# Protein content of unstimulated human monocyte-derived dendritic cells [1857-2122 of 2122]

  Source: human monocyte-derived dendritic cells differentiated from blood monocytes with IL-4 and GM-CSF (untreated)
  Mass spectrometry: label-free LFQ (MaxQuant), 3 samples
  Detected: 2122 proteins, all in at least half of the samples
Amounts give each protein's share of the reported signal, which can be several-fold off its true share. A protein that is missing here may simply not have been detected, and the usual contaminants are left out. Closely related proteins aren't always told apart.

| symbol | accession | protein name | share (ppm) | seen in |
| --- | --- | --- | --- | --- |
| SLC25A13 | Q9UJS0 | Electrogenic aspartate/glutamate antiporter SLC25A13, mitochondrial | 16 | 2/3 |
| ADI1 | Q9BV57 | Acireductone dioxygenase | 16 | 2/3 |
| PPFIBP1 | Q86W92 | Liprin-beta-1 | 16 | 2/3 |
| ANO6 | Q4KMQ2 | Anoctamin-6 | 16 | 2/3 |
| LRRC25 | Q8N386 | Leucine-rich repeat-containing protein 25 | 16 | 3/3 |
| CASP7 | P55210 | Caspase-7 | 16 | 2/3 |
| TRAF3IP3 | Q9Y228 | TRAF3-interacting JNK-activating modulator | 16 | 2/3 |
| CHTOP | Q9Y3Y2 | Chromatin target of PRMT1 protein | 16 | 3/3 |
| FEN1 | P39748 | Flap endonuclease 1 | 15 | 3/3 |
| DHRS7 | Q9Y394 | Dehydrogenase/reductase SDR family member 7 | 15 | 2/3 |
| CUL2 | Q13617 | Cullin-2 | 15 | 3/3 |
| DCTPP1 | Q9H773 | dCTP pyrophosphatase 1 | 15 | 2/3 |
| NDUFA3 | O95167 | NADH dehydrogenase [ubiquinone] 1 alpha subcomplex subunit 3 | 15 | 2/3 |
| NUP98 | P52948 | Nuclear pore complex protein Nup98-Nup96 | 15 | 2/3 |
| CSTF2 | P33240 | Cleavage stimulation factor subunit 2 | 15 | 2/3 |
| GAPVD1 | Q14C86 | GTPase-activating protein and VPS9 domain-containing protein 1 | 15 | 2/3 |
| DGLUCY | Q7Z3D6 | D-glutamate cyclase, mitochondrial | 15 | 2/3 |
| ACADS | P16219 | Short-chain specific acyl-CoA dehydrogenase, mitochondrial | 15 | 2/3 |
| VSIR | Q9H7M9 | V-type immunoglobulin domain-containing suppressor of T-cell activation | 15 | 2/3 |
| UBE2V2 | Q15819 | Ubiquitin-conjugating enzyme E2 variant 2 | 15 | 2/3 |
| PEX19 | P40855 | Peroxisomal biogenesis factor 19 | 15 | 2/3 |
| MCCC2 | Q9HCC0 | Methylcrotonoyl-CoA carboxylase beta chain, mitochondrial | 15 | 2/3 |
| NDUFA2 | O43678 | NADH dehydrogenase [ubiquinone] 1 alpha subcomplex subunit 2 | 15 | 2/3 |
| PEX11B | O96011 | Peroxisomal membrane protein 11B | 15 | 3/3 |
| VPS4A | Q9UN37 | Vacuolar protein sorting-associated protein 4A | 15 | 2/3 |
| FIS1 | Q9Y3D6 | Mitochondrial fission 1 protein | 15 | 2/3 |
| MCU | Q8NE86 | Calcium uniporter protein, mitochondrial | 15 | 2/3 |
| PPP4R2 | Q9NY27 | Serine/threonine-protein phosphatase 4 regulatory subunit 2 | 15 | 2/3 |
| RBM12 | Q9NTZ6 | RNA-binding protein 12 | 15 | 2/3 |
| P3H1 | Q32P28 | Prolyl 3-hydroxylase 1 | 15 | 3/3 |
| LZIC | Q8WZA0 | Protein LZIC | 14 | 2/3 |
| TRIP12 | Q14669 | E3 ubiquitin-protein ligase TRIP12 | 14 | 2/3 |
| FCGRT | P55899 | IgG receptor FcRn large subunit p51 | 14 | 3/3 |
| PRPF6 | O94906 | Pre-mRNA-processing factor 6 | 14 | 2/3 |
| TRIM21 | P19474 | E3 ubiquitin-protein ligase TRIM21 | 14 | 2/3 |
| RELA | Q04206 | Transcription factor p65 | 14 | 2/3 |
| GMPPA | Q96IJ6 | Mannose-1-phosphate guanylyltransferase regulatory subunit alpha | 14 | 2/3 |
| BCAS2 | O75934 | Pre-mRNA-splicing factor SPF27 | 14 | 2/3 |
| SIPA1 | Q96FS4 | Signal-induced proliferation-associated protein 1 | 14 | 2/3 |
| AASDHPPT | Q9NRN7 | L-aminoadipate-semialdehyde dehydrogenase-phosphopantetheinyl transferase | 14 | 3/3 |
| OS9 | Q13438 | Protein OS-9 | 14 | 3/3 |
| ECHDC1 | Q9NTX5 | Ethylmalonyl-CoA decarboxylase | 14 | 2/3 |
| POFUT1 | Q9H488 | GDP-fucose protein O-fucosyltransferase 1 | 14 | 2/3 |
| STK38 | Q15208 | Serine/threonine-protein kinase 38 | 14 | 2/3 |
| DARS2 | Q6PI48 | Aspartate--tRNA ligase, mitochondrial | 14 | 3/3 |
| LSM14A | Q8ND56 | Protein LSM14 homolog A | 14 | 2/3 |
| RAB27A | P51159 | Ras-related protein Rab-27A | 14 | 2/3 |
| SIGLEC7 | Q9Y286 | Sialic acid-binding Ig-like lectin 7 | 14 | 2/3 |
| RAB3GAP1 | Q15042 | Rab3 GTPase-activating protein catalytic subunit | 13 | 2/3 |
| NDUFB1 | O75438 | NADH dehydrogenase [ubiquinone] 1 beta subcomplex subunit 1 | 13 | 2/3 |
| BICD2/BICD1 | Q8TD16 | Protein bicaudal D homolog 2 | 13 | 2/3 |
| SPTAN1 | Q13813 | Spectrin alpha chain, non-erythrocytic 1 | 13 | 2/3 |
| CALCRL | Q16602 | Calcitonin gene-related peptide type 1 receptor | 13 | 2/3 |
| CEP170/CEP170P1 | Q5SW79 | Centrosomal protein of 170 kDa | 13 | 3/3 |
| FAM114A2 | Q9NRY5 | Protein FAM114A2 | 13 | 2/3 |
| RSL1D1 | O76021 | Ribosomal L1 domain-containing protein 1 | 13 | 2/3 |
| RDX | P35241 | Radixin | 13 | 2/3 |
| TBC1D22A | Q8WUA7 | TBC1 domain family member 22A | 13 | 2/3 |
| COPG2 | Q9UBF2 | Coatomer subunit gamma-2 | 13 | 2/3 |
| DOK1 | Q99704 | Docking protein 1 | 13 | 2/3 |
| YKT6 | O15498 | Synaptobrevin homolog YKT6 | 13 | 2/3 |
| IDH3B | O43837 | Isocitrate dehydrogenase [NAD] subunit beta, mitochondrial | 13 | 2/3 |
| CAMK1D | Q8IU85 | Calcium/calmodulin-dependent protein kinase type 1D | 13 | 2/3 |
| GLTP | Q9NZD2 | Glycolipid transfer protein | 13 | 3/3 |
| RPRD1B | Q9NQG5 | Regulation of nuclear pre-mRNA domain-containing protein 1B | 13 | 3/3 |
| IGBP1 | P78318 | Immunoglobulin-binding protein 1 | 13 | 2/3 |
| ADPRH/ADPRHL1 | P54922 | ADP-ribosylhydrolase ARH1 | 13 | 2/3 |
| BORCS6 | Q96GS4 | BLOC-1-related complex subunit 6 | 13 | 2/3 |
| UBA5 | Q9GZZ9 | Ubiquitin-like modifier-activating enzyme 5 | 13 | 2/3 |
| RBPJ | Q06330 | Recombining binding protein suppressor of hairless | 13 | 2/3 |
| GCLC | P48506 | Glutamate--cysteine ligase catalytic subunit | 13 | 2/3 |
| MAPK3/MAPK4 | P27361 | Mitogen-activated protein kinase 3 | 13 | 2/3 |
| VPS39 | Q96JC1 | Vam6/Vps39-like protein | 13 | 2/3 |
| HDHD2 | Q9H0R4 | Haloacid dehalogenase-like hydrolase domain-containing protein 2 | 12 | 2/3 |
| ATP1B1 | P05026 | Sodium/potassium-transporting ATPase subunit beta-1 | 12 | 2/3 |
| MOSPD2 | Q8NHP6 | Motile sperm domain-containing protein 2 | 12 | 2/3 |
| HTATSF1 | O43719 | 17S U2 SnRNP complex component HTATSF1 | 12 | 2/3 |
| PTPN18 | Q99952 | Tyrosine-protein phosphatase non-receptor type 18 | 12 | 2/3 |
| NAGPA | Q9UK23 | N-acetylglucosamine-1-phosphodiester alpha-N-acetylglucosaminidase | 12 | 2/3 |
| UGDH | O60701 | UDP-glucose 6-dehydrogenase | 12 | 2/3 |
| CDC42SE2 | Q9NRR3 | CDC42 small effector protein 2 | 12 | 2/3 |
| VTI1B | Q9UEU0 | Vesicle transport through interaction with t-SNAREs homolog 1B | 12 | 2/3 |
| PI4K2A | Q9BTU6 | Phosphatidylinositol 4-kinase type 2-alpha | 12 | 2/3 |
| AKAP13 | Q12802 | A-kinase anchor protein 13 | 12 | 2/3 |
| OSBPL11/OSBPL10 | Q9BXB4 | Oxysterol-binding protein-related protein 11 | 12 | 2/3 |
| PIK3R4 | Q99570 | Phosphoinositide 3-kinase regulatory subunit 4 | 12 | 2/3 |
| SETD3 | Q86TU7 | Actin-histidine N-methyltransferase | 12 | 2/3 |
| USP4/USP11 | Q13107 | Ubiquitin carboxyl-terminal hydrolase 4 | 12 | 2/3 |
| MMGT1 | Q8N4V1 | ER membrane protein complex subunit 5 | 12 | 2/3 |
| HEATR5B | Q9P2D3 | HEAT repeat-containing protein 5B | 12 | 2/3 |
| CCDC88B | A6NC98 | Coiled-coil domain-containing protein 88B | 12 | 2/3 |
| PSMF1 | Q92530 | Proteasome inhibitor PI31 subunit | 12 | 2/3 |
| MVD | P53602 | Diphosphomevalonate decarboxylase | 12 | 2/3 |
| BAIAP2 | Q9UQB8 | BAR/IMD domain-containing adapter protein 2 | 12 | 2/3 |
| MPP1 | Q00013 | 55 kDa erythrocyte membrane protein | 12 | 2/3 |
| RASAL1 | O95294 | RasGAP-activating-like protein 1 | 12 | 2/3 |
| UBLCP1 | Q8WVY7 | Ubiquitin-like domain-containing CTD phosphatase 1 | 12 | 2/3 |
| TOMM40 | O96008 | Mitochondrial import receptor subunit TOM40 homolog | 12 | 2/3 |
| RCC1 | P18754 | Regulator of chromosome condensation | 12 | 2/3 |
| UBA3 | Q8TBC4 | NEDD8-activating enzyme E1 catalytic subunit | 12 | 2/3 |
| FAH | P16930 | Fumarylacetoacetase | 12 | 2/3 |
| ARFGAP2 | Q8N6H7 | ADP-ribosylation factor GTPase-activating protein 2 | 12 | 2/3 |
| SCLY | Q96I15 | Selenocysteine lyase | 12 | 2/3 |
| CDK11A/CDK11B | Q9UQ88 | Cyclin-dependent kinase 11A | 12 | 2/3 |
| NADSYN1 | Q6IA69 | Glutamine-dependent NAD(+) synthetase | 12 | 2/3 |
| TOR1AIP2 | Q8NFQ8 | Torsin-1A-interacting protein 2 | 11 | 2/3 |
| TIMM44 | O43615 | Mitochondrial import inner membrane translocase subunit TIM44 | 11 | 2/3 |
| EFR3A | Q14156 | Protein EFR3 homolog A | 11 | 2/3 |
| RRAGC/RRAGD | Q9HB90 | Ras-related GTP-binding protein C | 11 | 2/3 |
| ADCY7/ADCY5 | P51828 | Adenylate cyclase type 7 | 11 | 2/3 |
| VPS28 | Q9UK41 | Vacuolar protein sorting-associated protein 28 homolog | 11 | 2/3 |
| MGAT1 | P26572 | Alpha-1,3-mannosyl-glycoprotein 2-beta-N-acetylglucosaminyltransferase | 11 | 2/3 |
| PON2 | Q15165 | Serum paraoxonase/arylesterase 2 | 11 | 2/3 |
| GALNT1 | Q10472 | Polypeptide N-acetylgalactosaminyltransferase 1 | 11 | 2/3 |
| SMNDC1 | O75940 | Survival of motor neuron-related-splicing factor 30 | 11 | 2/3 |
| TCOF1 | Q13428 | Treacle protein | 11 | 3/3 |
| NUP88 | Q99567 | Nuclear pore complex protein Nup88 | 11 | 2/3 |
| GNL1 | P36915 | Guanine nucleotide-binding protein-like 1 | 11 | 2/3 |
| SON | P18583 | Protein SON | 11 | 2/3 |
| CISD2 | Q8N5K1 | CDGSH iron-sulfur domain-containing protein 2 | 11 | 2/3 |
| MECP2 | P51608 | Methyl-CpG-binding protein 2 | 11 | 2/3 |
| NCK1 | P16333 | SH2/SH3 adapter protein NCK1 | 11 | 2/3 |
| IKZF1/IKZF3 | Q13422 | DNA-binding protein Ikaros | 11 | 2/3 |
| NOLC1 | Q14978 | Nucleolar and coiled-body phosphoprotein 1 | 11 | 2/3 |
| MEMO1 | Q9Y316 | Protein MEMO1 | 11 | 2/3 |
| F8A1 | P23610 | 40-kDa huntingtin-associated protein | 11 | 2/3 |
| CAMK2D | Q13557 | Calcium/calmodulin-dependent protein kinase type II subunit delta | 11 | 2/3 |
| AUP1 | Q9Y679 | Lipid droplet-regulating VLDL assembly factor AUP1 | 11 | 2/3 |
| PLEKHF2 | Q9H8W4 | Pleckstrin homology domain-containing family F member 2 | 11 | 2/3 |
| CIAO2A | Q9H5X1 | Cytosolic iron-sulfur assembly component 2A | 11 | 2/3 |
| EIF2B3 | Q9NR50 | Translation initiation factor eIF2B subunit gamma | 11 | 2/3 |
| PDE12 | Q6L8Q7 | 2',5'-phosphodiesterase 12 | 11 | 2/3 |
| MAGED2 | Q9UNF1 | Melanoma-associated antigen D2 | 11 | 2/3 |
| ZC3H14 | Q6PJT7 | Zinc finger CCCH domain-containing protein 14 | 11 | 3/3 |
| YTHDF2 | Q9Y5A9 | YTH domain-containing family protein 2 | 11 | 2/3 |
| RAE1 | P78406 | mRNA export factor RAE1 | 10 | 2/3 |
| USP10 | Q14694 | Ubiquitin carboxyl-terminal hydrolase 10 | 10 | 2/3 |
| RBX1 | P62877 | E3 ubiquitin-protein ligase RBX1 | 10 | 2/3 |
| LSM4 | Q9Y4Z0 | U6 snRNA-associated Sm-like protein LSm4 | 10 | 2/3 |
| MYO5A | Q9Y4I1 | Unconventional myosin-Va | 10 | 2/3 |
| RPE/RPEL1 | Q96AT9 | Ribulose-phosphate 3-epimerase | 10 | 2/3 |
| SNX30 | Q5VWJ9 | Sorting nexin-30 | 10 | 2/3 |
| CSTF1 | Q05048 | Cleavage stimulation factor subunit 1 | 10 | 2/3 |
| FAM98B | Q52LJ0 | Protein FAM98B | 10 | 3/3 |
| KPNA1/KPNA5 | P52294 | Importin subunit alpha-5 | 10 | 2/3 |
| AP1S2 | P56377 | AP-1 complex subunit sigma-2 | 10 | 2/3 |
| MGAT2 | Q10469 | Alpha-1,6-mannosyl-glycoprotein 2-beta-N-acetylglucosaminyltransferase | 10 | 2/3 |
| ZC3H4 | Q9UPT8 | Zinc finger CCCH domain-containing protein 4 | 10 | 2/3 |
| LIMA1 | Q9UHB6 | LIM domain and actin-binding protein 1 | 10 | 2/3 |
| ILVBL | A1L0T0 | 2-hydroxyacyl-CoA lyase 2 | 10 | 2/3 |
| TOR4A | Q9NXH8 | Torsin-4A | 10 | 2/3 |
| SEPHS1 | P49903 | Selenide, water dikinase 1 | 10 | 2/3 |
| FIP1L1 | Q6UN15 | Pre-mRNA 3'-end-processing factor FIP1 | 10 | 2/3 |
| PIP4P1 | Q86T03 | Type 1 phosphatidylinositol 4,5-bisphosphate 4-phosphatase | 10 | 2/3 |
| TWF1 | Q12792 | Twinfilin-1 | 10 | 2/3 |
| COA7 | Q96BR5 | Cytochrome c oxidase assembly factor 7 | 10 | 2/3 |
| MROH1 | Q8NDA8 | Maestro heat-like repeat-containing protein family member 1 | 10 | 2/3 |
| APOOL | Q6UXV4 | MICOS complex subunit MIC27 | 10 | 2/3 |
| GOLGB1 | Q14789 | Golgin subfamily B member 1 | 9.9 | 2/3 |
| FAM136A | Q96C01 | Protein FAM136A | 9.9 | 2/3 |
| TGFBI | Q15582 | Transforming growth factor-beta-induced protein ig-h3 | 9.8 | 2/3 |
| CSNK1A1/CSNK1A1L | P48729 | Casein kinase I isoform alpha | 9.8 | 2/3 |
| CUL5 | Q93034 | Cullin-5 | 9.8 | 2/3 |
| SORBS3 | O60504 | Vinexin | 9.8 | 2/3 |
| SEH1L | Q96EE3 | Nucleoporin SEH1 | 9.6 | 3/3 |
| PTGES2 | Q9H7Z7 | Prostaglandin E synthase 2 | 9.6 | 2/3 |
| MARK2 | Q7KZI7 | Serine/threonine-protein kinase MARK2 | 9.6 | 2/3 |
| GUK1 | Q16774 | Guanylate kinase | 9.5 | 2/3 |
| PMPCA | Q10713 | Mitochondrial-processing peptidase subunit alpha | 9.5 | 2/3 |
| OSBPL3 | Q9H4L5 | Oxysterol-binding protein-related protein 3 | 9.5 | 2/3 |
| ACADSB | P45954 | Short/branched chain specific acyl-CoA dehydrogenase, mitochondrial | 9.5 | 2/3 |
| IGF2BP2 | Q9Y6M1 | Insulin-like growth factor 2 mRNA-binding protein 2 | 9.5 | 2/3 |
| FARSA | Q9Y285 | Phenylalanine--tRNA ligase alpha subunit | 9.4 | 2/3 |
| NAXE | Q8NCW5 | NAD(P)H-hydrate epimerase | 9.4 | 2/3 |
| NCBP2 | P52298 | Nuclear cap-binding protein subunit 2 | 9.3 | 2/3 |
| UBQLN2 | Q9UHD9 | Ubiquilin-2 | 9.3 | 2/3 |
| PPP5C | P53041 | Serine/threonine-protein phosphatase 5 | 9.3 | 2/3 |
| PAXX | Q9BUH6 | Protein PAXX | 9.3 | 2/3 |
| CNOT1 | A5YKK6 | CCR4-NOT transcription complex subunit 1 | 9.1 | 2/3 |
| ALDH1A1 | P00352 | Aldehyde dehydrogenase 1A1 | 9.1 | 2/3 |
| EMC2 | Q15006 | ER membrane protein complex subunit 2 | 9.1 | 2/3 |
| IK | Q13123 | Protein Red | 9.1 | 2/3 |
| PGP | A6NDG6 | Glycerol-3-phosphate phosphatase | 9.1 | 2/3 |
| DNAJB6/DNAJB3/DNAJB8/… | O75190 | DnaJ homolog subfamily B member 6 | 9 | 2/3 |
| BNIP2/ATCAY | Q12982 | BCL2/adenovirus E1B 19 kDa protein-interacting protein 2 | 8.9 | 2/3 |
| TRMT6 | Q9UJA5 | tRNA (adenine(58)-N(1))-methyltransferase non-catalytic subunit TRM6 | 8.9 | 2/3 |
| CLCC1 | Q96S66 | Chloride channel CLIC-like protein 1 | 8.8 | 2/3 |
| SEC24D | O94855 | Protein transport protein Sec24D | 8.8 | 2/3 |
| PFDN5 | Q99471 | Prefoldin subunit 5 | 8.7 | 2/3 |
| PRRC1 | Q96M27 | Protein PRRC1 | 8.6 | 2/3 |
| PTPN7 | P35236 | Tyrosine-protein phosphatase non-receptor type 7 | 8.6 | 2/3 |
| EXOC8 | Q8IYI6 | Exocyst complex component 8 | 8.5 | 2/3 |
| WNK1/WNK2 | Q9H4A3 | Serine/threonine-protein kinase WNK1 | 8.5 | 2/3 |
| CD276 | Q5ZPR3 | CD276 antigen | 8.5 | 2/3 |
| SYNJ2BP | P57105 | Synaptojanin-2-binding protein | 8.4 | 2/3 |
| XPOT | O43592 | Exportin-T | 8.3 | 2/3 |
| BCKDK | O14874 | Branched-chain alpha-ketoacid dehydrogenase kinase | 8.2 | 2/3 |
| PANK4 | Q9NVE7 | 4'-phosphopantetheine phosphatase | 8.2 | 2/3 |
| ACOX1 | Q15067 | Peroxisomal acyl-coenzyme A oxidase 1 | 8.1 | 2/3 |
| EIPR1 | Q53HC9 | EARP and GARP complex-interacting protein 1 | 8.1 | 2/3 |
| SPECC1 | Q5M775 | Cytospin-B | 7.9 | 2/3 |
| NR3C1 | P04150 | Glucocorticoid receptor | 7.9 | 2/3 |
| LILRB4 | Q8NHJ6 | Leukocyte immunoglobulin-like receptor subfamily B member 4 | 7.9 | 2/3 |
| KIF2A/KIF2B | O00139 | Kinesin-like protein KIF2A | 7.9 | 2/3 |
| SDF4 | Q9BRK5 | 45 kDa calcium-binding protein | 7.9 | 2/3 |
| CDKN2AIP | Q9NXV6 | CDKN2A-interacting protein | 7.8 | 2/3 |
| NUFIP2 | Q7Z417 | FMR1-interacting protein NUFIP2 | 7.8 | 2/3 |
| PIK3C3 | Q8NEB9 | Phosphatidylinositol 3-kinase catalytic subunit type 3 | 7.6 | 2/3 |
| STIM2 | Q9P246 | Stromal interaction molecule 2 | 7.6 | 2/3 |
| SERPINH1 | P50454 | Serpin H1 | 7.6 | 2/3 |
| ACSF3 | Q4G176 | Malonate--CoA ligase ACSF3, mitochondrial | 7.6 | 2/3 |
| ARAF | P10398 | Serine/threonine-protein kinase A-Raf | 7.5 | 2/3 |
| DHX29 | Q7Z478 | ATP-dependent RNA helicase DHX29 | 7.5 | 2/3 |
| DIS3 | Q9Y2L1 | Exosome complex exonuclease RRP44 | 7.3 | 2/3 |
| DERL1 | Q9BUN8 | Derlin-1 | 7.3 | 2/3 |
| ZZEF1 | O43149 | Zinc finger ZZ-type and EF-hand domain-containing protein 1 | 7.3 | 2/3 |
| BUD31 | P41223 | Protein BUD31 homolog | 7.3 | 2/3 |
| HDGFL2/HDGFL3 | Q7Z4V5 | Hepatoma-derived growth factor-related protein 2 | 7.3 | 2/3 |
| NRAS | P01111 | GTPase NRas | 7.2 | 2/3 |
| ARHGAP31 | Q2M1Z3 | Rho GTPase-activating protein 31 | 7.2 | 2/3 |
| SNX18 | Q96RF0 | Sorting nexin-18 | 7.2 | 2/3 |
| BLNK | Q8WV28 | B-cell linker protein | 7.2 | 2/3 |
| STAT5B | P51692 | Signal transducer and activator of transcription 5B | 7.2 | 2/3 |
| TERF2IP | Q9NYB0 | Telomeric repeat-binding factor 2-interacting protein 1 | 7.1 | 2/3 |
| STAG2 | Q8N3U4 | Cohesin subunit SA-2 | 7.1 | 2/3 |
| MRC2 | Q9UBG0 | C-type mannose receptor 2 | 7.1 | 2/3 |
| PURB | Q96QR8 | Transcriptional regulator protein Pur-beta | 7 | 2/3 |
| TRMT10C | Q7L0Y3 | tRNA methyltransferase 10 homolog C | 7 | 2/3 |
| NUDCD2 | Q8WVJ2 | NudC domain-containing protein 2 | 7 | 2/3 |
| GBF1 | Q92538 | Golgi-specific brefeldin A-resistance guanine nucleotide exchange factor 1 | 6.9 | 2/3 |
| HECTD1 | Q9ULT8 | E3 ubiquitin-protein ligase HECTD1 | 6.8 | 2/3 |
| IPO9 | Q96P70 | Importin-9 | 6.8 | 2/3 |
| CLIP2 | Q9UDT6 | CAP-Gly domain-containing linker protein 2 | 6.7 | 2/3 |
| ATM | Q13315 | Serine-protein kinase ATM | 6.7 | 2/3 |
| FUCA1 | P04066 | Tissue alpha-L-fucosidase | 6.6 | 2/3 |
| ARFGAP1 | Q8N6T3 | ADP-ribosylation factor GTPase-activating protein 1 | 6.5 | 2/3 |
| DAPK1 | P53355 | Death-associated protein kinase 1 | 6.4 | 2/3 |
| TCEAL3/TCEAL5/TCEAL6 | Q969E4 | Transcription elongation factor A protein-like 3 | 6.4 | 2/3 |
| GATAD2A | Q86YP4 | Transcriptional repressor p66-alpha | 6.3 | 2/3 |
| LUC7L3 | O95232 | Luc7-like protein 3 | 6.3 | 2/3 |
| PITPNM1 | O00562 | Membrane-associated phosphatidylinositol transfer protein 1 | 6.2 | 2/3 |
| RAPGEF1 | Q13905 | Rap guanine nucleotide exchange factor 1 | 6 | 2/3 |
| BRD4/BRD3 | O60885 | Bromodomain-containing protein 4 | 6 | 2/3 |
| MRPS35 | P82673 | Small ribosomal subunit protein mS35 | 6 | 2/3 |
| CNOT11 | Q9UKZ1 | CCR4-NOT transcription complex subunit 11 | 5.8 | 2/3 |
| TUT7 | Q5VYS8 | Terminal uridylyltransferase 7 | 5.7 | 3/3 |
| CLPB | Q9H078 | Mitochondrial disaggregase | 5.7 | 2/3 |
| RENBP | P51606 | N-acylglucosamine 2-epimerase | 5.7 | 2/3 |
| FXR2 | P51116 | RNA-binding protein FXR2 | 5.7 | 2/3 |
| RHOF | Q9HBH0 | Rho-related GTP-binding protein RhoF | 5.3 | 2/3 |
| MRPL38 | Q96DV4 | Large ribosomal subunit protein mL38 | 5.3 | 2/3 |
| USP47 | Q96K76 | Ubiquitin carboxyl-terminal hydrolase 47 | 5.3 | 2/3 |
| NUDT19 | A8MXV4 | Acyl-coenzyme A diphosphatase NUDT19 | 5.2 | 2/3 |
| VPS45 | Q9NRW7 | Vacuolar protein sorting-associated protein 45 | 4.7 | 2/3 |
| ANKRD13A/ANKRD13D | Q8IZ07 | Ankyrin repeat domain-containing protein 13A | 4.5 | 2/3 |
| PRPSAP1 | Q14558 | Phosphoribosyl pyrophosphate synthase-associated protein 1 | 4.4 | 2/3 |
| CTCF | P49711 | Transcriptional repressor CTCF | 4.4 | 2/3 |
| KMO | O15229 | Kynurenine 3-monooxygenase | 4.4 | 3/3 |
| MAP4K4 | O95819 | Mitogen-activated protein kinase kinase kinase kinase 4 | 4.1 | 2/3 |
| NACC1/NACC2 | Q96RE7 | Nucleus accumbens-associated protein 1 | 4 | 2/3 |
| DDX24 | Q9GZR7 | ATP-dependent RNA helicase DDX24 | 3.7 | 2/3 |
| RAB44 | Q7Z6P3 | Ras-related protein Rab-44 | 3.5 | 2/3 |
| WDR33 | Q9C0J8 | pre-mRNA 3' end processing protein WDR33 | 3.5 | 2/3 |
| SAMD9L | Q8IVG5 | Sterile alpha motif domain-containing protein 9-like | 3.1 | 2/3 |
| PPFIA1/PPFIA2/PPFIA4/… | Q13136 | Liprin-alpha-1 | 2.6 | 2/3 |
| LUZP1 | Q86V48 | Leucine zipper protein 1 | 2 | 2/3 |